# Gallus gallus Basement membrane-specific heparan sulfate proteoglycan core protein (HSPG)

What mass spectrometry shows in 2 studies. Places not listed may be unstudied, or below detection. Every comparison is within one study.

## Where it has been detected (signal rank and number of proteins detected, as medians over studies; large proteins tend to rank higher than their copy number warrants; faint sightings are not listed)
* breast muscle	#120 of 1300 (1 study)
* chondrogenic micromass culture	#530 of 5900 (1 study)

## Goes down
* day 15 vs day 1 of chondrogenic culture [chondrogenic micromass cultures from chicken embryonic limb bud chondroprogenitor cells]: 2.7-fold (n=3)
* day 6 vs day 1 of chondrogenic culture [chondrogenic micromass cultures from chicken embryonic limb bud chondroprogenitor cells]: 3.2-fold (n=3)